Caenorhabditis elegans ZK370.4, Patatin-like phospholipase domain-containing protein ZK370.4

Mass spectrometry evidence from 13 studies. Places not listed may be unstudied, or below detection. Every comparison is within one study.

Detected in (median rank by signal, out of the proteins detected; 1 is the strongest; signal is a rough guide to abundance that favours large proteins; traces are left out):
whole animal — rank 1800 of 5500 (2 studies, 980 to 2600)
whole body — rank 3400 of 5300 (4 studies, 3200 to 4100)
whole organism — rank 3400 of 4900 (2 studies, 3100 to 3600)
L4 larva — rank 3800 of 6000 (1 study)
young adult — rank 3600 of 5200 (2 studies, 3300 to 3800)

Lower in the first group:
day 5 vs day 1 of adulthood, wild type [whole adult C. elegans worms]: 4.6x (n=4)

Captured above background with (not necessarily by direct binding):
SUTU-7::TurboID pull-down vs rab-3 promoter TurboID control pull-down [streptavidin pull-downs from whole-worm lysates of Caenorhabditis elegans]: 3.1x (n=3)
UNC-45-miniTurbo proximity labelling vs UNC-45-FLAG negative control [streptavidin pull-downs from young adult Caenorhabditis elegans with transgenes expressed in body wall muscle]: quantified only in UNC-45 miniTurbo (n=5)
UNC-45-miniTurbo proximity labelling vs muscle cytosolic TurboID [streptavidin pull-downs from young adult Caenorhabditis elegans with transgenes expressed in body wall muscle]: quantified only in UNC-45 miniTurbo (n=5)